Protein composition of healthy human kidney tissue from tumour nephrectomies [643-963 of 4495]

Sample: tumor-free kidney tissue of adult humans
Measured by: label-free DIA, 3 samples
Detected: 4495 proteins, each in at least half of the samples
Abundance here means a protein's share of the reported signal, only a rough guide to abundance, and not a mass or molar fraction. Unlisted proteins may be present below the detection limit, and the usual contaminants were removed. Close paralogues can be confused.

Rank,Gene,Protein id,Protein,Share (ppm)
643,COPB2,P35606,Coatomer subunit beta',290
644,RAB14,P61106,Ras-related protein Rab-14,290
645,TXNDC17,Q9BRA2,Thioredoxin domain-containing protein 17,290
646,CYP27A1,Q02318,"Sterol 26-hydroxylase, mitochondrial",280
647,PPA1,Q15181,Inorganic pyrophosphatase,280
648,PNPO,Q9NVS9,Pyridoxine-5'-phosphate oxidase,280
649,EIF5A,P63241,Eukaryotic translation initiation factor 5A-1,280
650,OGDHL,Q9ULD0,"2-oxoglutarate dehydrogenase-like, mitochondrial",280
651,COL12A1,Q99715,Collagen alpha-1(XII) chain,280
652,MYO6,Q9UM54,Unconventional myosin-VI,280
653,SNX2,O60749,Sorting nexin-2,280
654,SEPTIN9,Q9UHD8,Septin-9,280
655,RPN1,P04843,Dolichyl-diphosphooligosaccharide--protein glycosyltransferase subunit 1,280
656,SRP14,P37108,Signal recognition particle 14 kDa protein,280
657,PSMA5,P28066,Proteasome subunit alpha type-5,280
658,SSB,P05455,Lupus La protein,270
659,SQOR,Q9Y6N5,"Sulfide:quinone oxidoreductase, mitochondrial",270
660,NDUFA6,P56556,NADH dehydrogenase [ubiquinone] 1 alpha subcomplex subunit 6,270
661,CHCHD3,Q9NX63,MICOS complex subunit MIC19,270
662,TFG,Q92734,Protein TFG,270
663,TMED4,Q7Z7H5,Transmembrane emp24 domain-containing protein 4,270
664,ADH6,P28332,Alcohol dehydrogenase 6,270
665,SCO1,O75880,"Protein SCO1 homolog, mitochondrial",270
666,NUTF2,P61970,Nuclear transport factor 2,270
667,IGKC,P01834,Immunoglobulin kappa constant,270
668,TPM2,P07951,Tropomyosin beta chain,270
669,FN3K,Q9H479,Fructosamine-3-kinase,270
670,LDHD,Q86WU2,"Probable D-lactate dehydrogenase, mitochondrial",270
671,DDX1,Q92499,ATP-dependent RNA helicase DDX1,270
672,TMED2,Q15363,Transmembrane emp24 domain-containing protein 2,270
673,RPL18A,Q02543,Large ribosomal subunit protein eL20,270
674,ABHD10,Q9NUJ1,"Palmitoyl-protein thioesterase ABHD10, mitochondrial",270
675,ARHGDIA,P52565,Rho GDP-dissociation inhibitor 1,270
676,ACOX1,Q15067,Peroxisomal acyl-coenzyme A oxidase 1,270
677,DARS1,P14868,"Aspartate--tRNA ligase, cytoplasmic",270
678,ACSS3,Q9H6R3,"Acyl-CoA synthetase short-chain family member 3, mitochondrial",270
679,GSS,P48637,Glutathione synthetase,270
680,CYC1,P08574,"Cytochrome c1, heme protein, mitochondrial",270
681,NAGK,Q9UJ70,N-acetyl-D-glucosamine kinase,270
682,GFM1,Q96RP9,"Elongation factor G, mitochondrial",260
683,AOC1,P19801,Diamine oxidase [copper-containing],260
684,IMPA2,O14732,Inositol monophosphatase 2,260
685,HSD17B4,P51659,Peroxisomal multifunctional enzyme type 2,260
686,SOD3,P08294,Extracellular superoxide dismutase [Cu-Zn],260
687,MYLK,Q15746,"Myosin light chain kinase, smooth muscle",260
688,PDIA6,Q15084,Protein disulfide-isomerase A6,260
689,COX5A,P20674,"Cytochrome c oxidase subunit 5A, mitochondrial",260
690,EPRS1,P07814,Bifunctional glutamate/proline--tRNA ligase,260
691,ARHGAP1,Q07960,Rho GTPase-activating protein 1,260
692,COL4A2,P08572,Collagen alpha-2(IV) chain,260
693,DDX39B,Q13838,Spliceosome RNA helicase DDX39B,260
694,CORO1B,Q9BR76,Coronin-1B,260
695,TRAP1,Q12931,"Heat shock protein 75 kDa, mitochondrial",260
696,SEC31A,O94979,Protein transport protein Sec31A,260
697,ITGA1,P56199,Integrin alpha-1,260
698,PPP1CB,P62140,Serine/threonine-protein phosphatase PP1-beta catalytic subunit,260
699,CDC37,Q16543,Hsp90 co-chaperone Cdc37,260
700,NDUFA8,P51970,NADH dehydrogenase [ubiquinone] 1 alpha subcomplex subunit 8,260
701,GET3,O43681,ATPase GET3,260
702,CD9,P21926,CD9 antigen,260
703,HRG,P04196,Histidine-rich glycoprotein,260
704,ATIC,P31939,Bifunctional purine biosynthesis protein ATIC,260
705,NARS1,O43776,"Asparagine--tRNA ligase, cytoplasmic",260
706,EIF2S1,P05198,Eukaryotic translation initiation factor 2 subunit 1,260
707,HSD17B12,Q53GQ0,Very-long-chain 3-oxoacyl-CoA reductase,260
708,NDUFB10,O96000,NADH dehydrogenase [ubiquinone] 1 beta subcomplex subunit 10,260
709,DBT,P11182,"Lipoamide acyltransferase component of branched-chain alpha-keto acid dehydrogenase complex, mitochondrial",250
710,SCIN,Q9Y6U3,Scinderin,250
711,NDUFA12,Q9UI09,NADH dehydrogenase [ubiquinone] 1 alpha subcomplex subunit 12,250
712,AMN,Q9BXJ7,Protein amnionless,250
713,MPST,P25325,3-mercaptopyruvate sulfurtransferase,250
714,MSRA,Q9UJ68,Mitochondrial peptide methionine sulfoxide reductase,250
715,GALM,Q96C23,Galactose mutarotase,250
716,CAPN2,P17655,Calpain-2 catalytic subunit,250
717,TTC38,Q5R3I4,Tetratricopeptide repeat protein 38,250
718,VAPA,Q9P0L0,Vesicle-associated membrane protein-associated protein A,250
719,HNMT,P50135,Histamine N-methyltransferase,250
720,KPNB1,Q14974,Importin subunit beta-1,250
721,LAMB1,P07942,Laminin subunit beta-1,250
722,NPEPPS,P55786,Puromycin-sensitive aminopeptidase,250
723,RSU1,Q15404,Ras suppressor protein 1,250
724,CAPG,P40121,Macrophage-capping protein,250
725,ZYX,Q15942,Zyxin,250
726,ATP6V1H,Q9UI12,V-type proton ATPase subunit H,250
727,BDH1,Q02338,"D-beta-hydroxybutyrate dehydrogenase, mitochondrial",250
728,ARPC2,O15144,Actin-related protein 2/3 complex subunit 2,250
729,ASPDH,A6ND91,Aspartate dehydrogenase domain-containing protein,250
730,ILK,Q13418,Scaffold protein ILK,250
731,RRAS,P10301,Ras-related protein R-Ras,250
732,PFN2,P35080,Profilin-2,250
733,LRPAP1,P30533,Alpha-2-macroglobulin receptor-associated protein,250
734,TECR,Q9NZ01,Very-long-chain enoyl-CoA reductase,250
735,H1-10,Q92522,Histone H1.10,250
736,TUBB,P07437,Tubulin beta chain,240
737,CAND1,Q86VP6,Cullin-associated NEDD8-dissociated protein 1,240
738,SCP2,P22307,Sterol carrier protein 2,240
739,OCIAD2,Q56VL3,OCIA domain-containing protein 2,240
740,GALE,Q14376,UDP-glucose 4-epimerase,240
741,CARHSP1,Q9Y2V2,Calcium-regulated heat-stable protein 1,240
742,APOB,P04114,Apolipoprotein B-100,240
743,PDXK,O00764,Pyridoxal kinase,240
744,NDRG1,Q92597,Protein NDRG1,240
745,NDUFB3,O43676,NADH dehydrogenase [ubiquinone] 1 beta subcomplex subunit 3,240
746,RPS5,P46782,Small ribosomal subunit protein uS7,240
747,SNX3,O60493,Sorting nexin-3,240
748,HK1,P19367,Hexokinase-1,240
749,AP2M1,Q96CW1,AP-2 complex subunit mu,240
750,NUDT5,Q9UKK9,ADP-sugar pyrophosphatase,240
751,SLC17A3,O00476,Sodium-dependent phosphate transport protein 4,240
752,TPMT,P51580,Thiopurine S-methyltransferase,240
753,PYGB,P11216,"Glycogen phosphorylase, brain form",240
754,PLPBP,O94903,Pyridoxal phosphate homeostasis protein,240
755,BSG,P35613,Basigin,240
756,DCTN2,Q13561,Dynactin subunit 2,230
757,SEPTIN11,Q9NVA2,Septin-11,230
758,SNX17,Q15036,Sorting nexin-17,230
759,GRPEL1,Q9HAV7,"GrpE protein homolog 1, mitochondrial",230
760,SURF4,O15260,Surfeit locus protein 4,230
761,ISYNA1,Q9NPH2,Inositol-3-phosphate synthase 1,230
762,XPNPEP2,O43895,Xaa-Pro aminopeptidase 2,230
763,POR,P16435,NADPH--cytochrome P450 reductase,230
764,ERP29,P30040,Endoplasmic reticulum resident protein 29,230
765,PIPOX,Q9P0Z9,Peroxisomal sarcosine oxidase,230
766,CYP4A11,Q02928,Cytochrome P450 4A11,230
767,S100A2,P29034,Protein S100-A2,230
768,DHTKD1,Q96HY7,2-oxoadipate dehydrogenase complex component E1,230
769,ACTR2,P61160,Actin-related protein 2,230
770,EIF4A1,P60842,Eukaryotic initiation factor 4A-I,230
771,NDUFS7,O75251,"NADH dehydrogenase [ubiquinone] iron-sulfur protein 7, mitochondrial",230
772,ACAD8,Q9UKU7,"Isobutyryl-CoA dehydrogenase, mitochondrial",230
773,NDUFB4,O95168,NADH dehydrogenase [ubiquinone] 1 beta subcomplex subunit 4,230
774,NDUFS6,O75380,"NADH dehydrogenase [ubiquinone] iron-sulfur protein 6, mitochondrial",230
775,SLC27A2,O14975,Long-chain fatty acid transport protein 2,220
776,ADD3,Q9UEY8,Gamma-adducin,220
777,ILF3,Q12906,Interleukin enhancer-binding factor 3,220
778,ARL8A,Q96BM9,ADP-ribosylation factor-like protein 8A,220
779,CCT7,Q99832,T-complex protein 1 subunit eta,220
780,ATP5IF1,Q9UII2,"ATPase inhibitor, mitochondrial",220
781,TMT1B,Q6UX53,Thiol S-methyltransferase TMT1B,220
782,ISOC2,Q96AB3,Isochorismatase domain-containing protein 2,220
783,NDUFB6,O95139,NADH dehydrogenase [ubiquinone] 1 beta subcomplex subunit 6,220
784,FHL2,Q14192,Four and a half LIM domains protein 2,220
785,F13A1,P00488,Coagulation factor XIII A chain,220
786,LETM1,O95202,Mitochondrial proton/calcium exchanger protein,220
787,IQGAP2,Q13576,Ras GTPase-activating-like protein IQGAP2,220
788,VAMP8,Q9BV40,Vesicle-associated membrane protein 8,220
789,SNX5,Q9Y5X3,Sorting nexin-5,220
790,NDUFC2,O95298,NADH dehydrogenase [ubiquinone] 1 subunit C2,220
791,VWA1,Q6PCB0,von Willebrand factor A domain-containing protein 1,220
792,NIT1,Q86X76,Deaminated glutathione amidase,220
793,DBI,P07108,Acyl-CoA-binding protein,220
794,MAPK1,P28482,Mitogen-activated protein kinase 1,220
795,POSTN,Q15063,Periostin,220
796,RIC8A,Q9NPQ8,Chaperone Ric-8A,220
797,APMAP,Q9HDC9,Adipocyte plasma membrane-associated protein,220
798,CD63,P08962,CD63 antigen,220
799,PRCP,P42785,Lysosomal Pro-X carboxypeptidase,220
800,FLOT1,O75955,Flotillin-1,220
801,ELOB,Q15370,Elongin-B,220
802,SULT1A1,P50225,Sulfotransferase 1A1,220
803,TSN,Q15631,Translin,220
804,NDUFA7,O95182,NADH dehydrogenase [ubiquinone] 1 alpha subcomplex subunit 7,210
805,SNX12,Q9UMY4,Sorting nexin-12,210
806,VDAC3,Q9Y277,Non-selective voltage-gated ion channel VDAC3,210
807,PSMC2,P35998,26S proteasome regulatory subunit 7,210
808,AP2B1,P63010,AP-2 complex subunit beta,210
809,LRG1,P02750,Leucine-rich alpha-2-glycoprotein,210
810,RAB5B,P61020,Ras-related protein Rab-5B,210
811,EMD,P50402,Emerin,210
812,SERPINB1,P30740,Leukocyte elastase inhibitor,210
813,DDX17,Q92841,Probable ATP-dependent RNA helicase DDX17,210
814,IGHV3-7,P01780,Immunoglobulin heavy variable 3-7,210
815,BPNT1,O95861,"3'(2'),5'-bisphosphate nucleotidase 1",210
816,AGL,P35573,Glycogen debranching enzyme,210
817,DDAH2,O95865,Putative hydrolase DDAH2,210
818,RPL15,P61313,Large ribosomal subunit protein eL15,210
819,COPB1,P53618,Coatomer subunit beta,210
820,HEXB,P07686,Beta-hexosaminidase subunit beta,210
821,ETHE1,O95571,"Persulfide dioxygenase ETHE1, mitochondrial",210
822,IDH3A,P50213,"Isocitrate dehydrogenase [NAD] subunit alpha, mitochondrial",210
823,COPA,P53621,Coatomer subunit alpha,210
824,AP1G1,O43747,AP-1 complex subunit gamma-1,210
825,BCKDHA,P12694,"2-oxoisovalerate dehydrogenase subunit alpha, mitochondrial",210
826,RTN3,O95197,Reticulon-3,210
827,RHCG,Q9UBD6,Ammonium transporter Rh type C,210
828,CFI,P05156,Complement factor I,210
829,IGLV3-21,P80748,Immunoglobulin lambda variable 3-21,210
830,ARPC1A,Q92747,Actin-related protein 2/3 complex subunit 1A,210
831,SARDH,Q9UL12,"Sarcosine dehydrogenase, mitochondrial",210
832,RTCB,Q9Y3I0,RNA-splicing ligase RtcB homolog,200
833,GPX4,P36969,Phospholipid hydroperoxide glutathione peroxidase GPX4,200
834,CST3,P01034,Cystatin-C,200
835,RPL34,P49207,Large ribosomal subunit protein eL34,200
836,TWF1,Q12792,Twinfilin-1,200
837,AP2S1,P53680,AP-2 complex subunit sigma,200
838,SYPL1,Q16563,Synaptophysin-like protein 1,200
839,CAST,P20810,Calpastatin,200
840,ALDH8A1,Q9H2A2,2-aminomuconic semialdehyde dehydrogenase,200
841,DARS2,Q6PI48,"Aspartate--tRNA ligase, mitochondrial",200
842,PURA,Q00577,Transcriptional activator protein Pur-alpha,200
843,ENOSF1,Q7L5Y1,Mitochondrial enolase superfamily member 1,200
844,NDUFV2,P19404,"NADH dehydrogenase [ubiquinone] flavoprotein 2, mitochondrial",200
845,ATP6V0A1,Q93050,V-type proton ATPase 116 kDa subunit a 1,200
846,ACAT2,Q9BWD1,"Acetyl-CoA acetyltransferase, cytosolic",200
847,UQCRQ,O14949,Cytochrome b-c1 complex subunit 8,200
848,F12,P00748,Coagulation factor XII,200
849,SNRPD3,P62318,Small nuclear ribonucleoprotein Sm D3,200
850,LYPLA1,O75608,Acyl-protein thioesterase 1,200
851,PALLD,Q8WX93,Palladin,200
852,RAD23B,P54727,UV excision repair protein RAD23 homolog B,200
853,PACSIN2,Q9UNF0,Protein kinase C and casein kinase substrate in neurons protein 2,200
854,OAT,P04181,"Ornithine aminotransferase, mitochondrial",200
855,AFG3L2,Q9Y4W6,Mitochondrial inner membrane m-AAA protease component AFG3L2,200
856,EIF3E,P60228,Eukaryotic translation initiation factor 3 subunit E,200
857,AP1B1,Q10567,AP-1 complex subunit beta-1,200
858,ECHDC2,Q86YB7,"Enoyl-CoA hydratase domain-containing protein 2, mitochondrial",200
859,AP1M1,Q9BXS5,AP-1 complex subunit mu-1,190
860,EPB41L1,Q9H4G0,Band 4.1-like protein 1,190
861,ACY3,Q96HD9,N-acyl-aromatic-L-amino acid amidohydrolase (carboxylate-forming),190
862,TGFB1I1,O43294,Transforming growth factor beta-1-induced transcript 1 protein,190
863,ARHGDIB,P52566,Rho GDP-dissociation inhibitor 2,190
864,TOMM70,O94826,Mitochondrial import receptor subunit TOM70,190
865,CTNND1,O60716,Catenin delta-1,190
866,DYNC1I2,Q13409,Cytoplasmic dynein 1 intermediate chain 2,190
867,RPLP2,P05387,Large ribosomal subunit protein P2,190
868,SLC37A4,O43826,Glucose-6-phosphate exchanger SLC37A4,190
869,GGT1,P19440,Glutathione hydrolase 1 proenzyme,190
870,CKB,P12277,Creatine kinase B-type,190
871,ENTPD5,O75356,Nucleoside diphosphate phosphatase ENTPD5,190
872,ACSM3,Q53FZ2,"Acyl-coenzyme A synthetase ACSM3, mitochondrial",190
873,DPP3,Q9NY33,Dipeptidyl peptidase 3,190
874,GMPR2,Q9P2T1,GMP reductase 2,190
875,ALDH1L2,Q3SY69,Mitochondrial 10-formyltetrahydrofolate dehydrogenase,190
876,LIMA1,Q9UHB6,LIM domain and actin-binding protein 1,190
877,TMPO,P42167,"Lamina-associated polypeptide 2, isoforms beta/gamma",190
878,ARL6IP5,O75915,PRA1 family protein 3,190
879,PAH,P00439,Phenylalanine-4-hydroxylase,190
880,PSMA6,P60900,Proteasome subunit alpha type-6,190
881,CTNNB1,P35222,Catenin beta-1,190
882,GHITM,Q9H3K2,Growth hormone-inducible transmembrane protein,190
883,SULT1C2,O00338,Sulfotransferase 1C2,190
884,RPS7,P62081,Small ribosomal subunit protein eS7,190
885,TPD52L2,O43399,Tumor protein D54,190
886,CHMP2A,O43633,Charged multivesicular body protein 2a,190
887,EHD1,Q9H4M9,EH domain-containing protein 1,190
888,BCAM,P50895,Basal cell adhesion molecule,190
889,ZC3HAV1,Q7Z2W4,Zinc finger CCCH-type antiviral protein 1,190
890,HNRNPUL2,Q1KMD3,Heterogeneous nuclear ribonucleoprotein U-like protein 2,190
891,LBP,P18428,Lipopolysaccharide-binding protein,190
892,VARS1,P26640,Valine--tRNA ligase,190
893,PSMA2,P25787,Proteasome subunit alpha type-2,190
894,API5,Q9BZZ5,Apoptosis inhibitor 5,190
895,MAT2A,P31153,S-adenosylmethionine synthase isoform type-2,190
896,CPT1A,P50416,"Carnitine O-palmitoyltransferase 1, liver isoform",180
897,ARCN1,P48444,Coatomer subunit delta,180
898,LPP,Q93052,Lipoma-preferred partner,180
899,RAB6A,P20340,Ras-related protein Rab-6A,180
900,PAFAH1B1,P43034,Platelet-activating factor acetylhydrolase IB subunit beta,180
901,UGP2,Q16851,UTP--glucose-1-phosphate uridylyltransferase,180
902,DCN,P07585,Decorin,180
903,PHPT1,Q9NRX4,14 kDa phosphohistidine phosphatase,180
904,LMAN1,P49257,Protein ERGIC-53,180
905,ACE,P12821,Angiotensin-converting enzyme,180
906,MCCC1,Q96RQ3,"Methylcrotonoyl-CoA carboxylase subunit alpha, mitochondrial",180
907,EIF5,P55010,Eukaryotic translation initiation factor 5,180
908,AQP1,P29972,Aquaporin-1,180
909,CYBRD1,Q53TN4,Plasma membrane ascorbate-dependent reductase CYBRD1,180
910,DECR2,Q9NUI1,"Peroxisomal 2,4-dienoyl-CoA reductase [(3E)-enoyl-CoA-producing]",180
911,MT-ND1,P03886,NADH-ubiquinone oxidoreductase chain 1,180
912,TSG101,Q99816,Tumor susceptibility gene 101 protein,180
913,MAP4,P27816,Microtubule-associated protein 4,180
914,TXNDC5,Q8NBS9,Thioredoxin domain-containing protein 5,180
915,NME3,Q13232,Nucleoside diphosphate kinase 3,180
916,KHSRP,Q92945,Far upstream element-binding protein 2,180
917,GUSB,P08236,Beta-glucuronidase,180
918,MAT2B,Q9NZL9,Methionine adenosyltransferase 2 subunit beta,180
919,CORO1A,P31146,Coronin-1A,180
920,NFKB2,Q00653,Nuclear factor NF-kappa-B p100 subunit,180
921,HLA-A,P04439,"HLA class I histocompatibility antigen, A alpha chain",180
922,SERBP1,Q8NC51,SERPINE1 mRNA-binding protein 1,180
923,MYO19,Q96H55,Unconventional myosin-XIX,180
924,TOLLIP,Q9H0E2,Toll-interacting protein,180
925,NDUFS8,O00217,"NADH dehydrogenase [ubiquinone] iron-sulfur protein 8, mitochondrial",180
926,SEPTIN2,Q15019,Septin-2,180
927,ANK3,Q12955,Ankyrin-3,180
928,SNRPD1,P62314,Small nuclear ribonucleoprotein Sm D1,180
929,RAB8A,P61006,Ras-related protein Rab-8A,180
930,NAMPT,P43490,Nicotinamide phosphoribosyltransferase,180
931,GNAI3,P08754,Guanine nucleotide-binding protein G(i) subunit alpha-3,180
932,SIAE,Q9HAT2,Sialate O-acetylesterase,180
933,PDLIM7,Q9NR12,PDZ and LIM domain protein 7,180
934,SLC36A2,Q495M3,Proton-coupled amino acid transporter 2,180
935,GPX1,P07203,Glutathione peroxidase 1,180
936,GSTM3,P21266,Glutathione S-transferase Mu 3,180
937,AASS,Q9UDR5,"Alpha-aminoadipic semialdehyde synthase, mitochondrial",180
938,PDLIM1,O00151,PDZ and LIM domain protein 1,180
939,GNG12,Q9UBI6,Guanine nucleotide-binding protein G(I)/G(S)/G(O) subunit gamma-12,180
940,HSPA12A,O43301,Heat shock 70 kDa protein 12A,180
941,PSMB3,P49720,Proteasome subunit beta type-3,180
942,SERPINF1,P36955,Pigment epithelium-derived factor,180
943,SERPIND1,P05546,Heparin cofactor 2,180
944,SSR1,P43307,Translocon-associated protein subunit alpha,180
945,PSMC1,P62191,26S proteasome regulatory subunit 4,180
946,AP2A2,O94973,AP-2 complex subunit alpha-2,170
947,EIF4B,P23588,Eukaryotic translation initiation factor 4B,170
948,RDH11,Q8TC12,Retinol dehydrogenase 11,170
949,PDCD10,Q9BUL8,Programmed cell death protein 10,170
950,BLVRA,P53004,Biliverdin reductase A,170
951,MECP2,P51608,Methyl-CpG-binding protein 2,170
952,PSMD8,P48556,26S proteasome non-ATPase regulatory subunit 8,170
953,DHRS7,Q9Y394,Dehydrogenase/reductase SDR family member 7,170
954,COL15A1,P39059,Collagen alpha-1(XV) chain,170
955,RPL32,P62910,Large ribosomal subunit protein eL32,170
956,VCAN,P13611,Versican core protein,170
957,CDH5,P33151,Cadherin-5,170
958,PNPT1,Q8TCS8,"Polyribonucleotide nucleotidyltransferase 1, mitochondrial",170
959,FERMT2,Q96AC1,Fermitin family homolog 2,170
960,SEC61A1,P61619,Protein transport protein Sec61 subunit alpha isoform 1,170
961,OPA3,Q9H6K4,Optic atrophy 3 protein,170
962,PSMD3,O43242,26S proteasome non-ATPase regulatory subunit 3,170
963,PLS1,Q14651,Plastin-1,170